## BT_3767, Lactaldehyde reductase, Bacteroides thetaiotaomicron [Q8A199]

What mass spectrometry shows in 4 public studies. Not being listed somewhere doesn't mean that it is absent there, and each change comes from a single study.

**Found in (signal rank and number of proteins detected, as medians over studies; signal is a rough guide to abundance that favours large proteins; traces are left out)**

• cultured cells  no. 710 of 2000 (3 studies, 250 to 1000)
• cultured cells (Bacteroides thetaiotaomicron with Agathobacter rectalis)  no. 880 of 2000 (1 study)

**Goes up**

• egg-white protein vs glucose as sole carbon source [Bacteroides thetaiotaomicron VPI-5482 cultures in minimal medium]: 5.7× (n=3)
• mucin vs glucose as sole carbon source [Bacteroides thetaiotaomicron VPI-5482 cultures in minimal medium]: 7.4× (n=3)
• soy protein vs glucose as sole carbon source [Bacteroides thetaiotaomicron VPI-5482 cultures in minimal medium]: 6.1× (n=3)
• yeast protein vs glucose as sole carbon source [Bacteroides thetaiotaomicron VPI-5482 cultures in minimal medium]: 7.1× (n=3)

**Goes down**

• BT1221 (G6PDH) deletion vs wild type [whole cells of Bacteroides thetaiotaomicron VPI-5482]: 5× (n=6)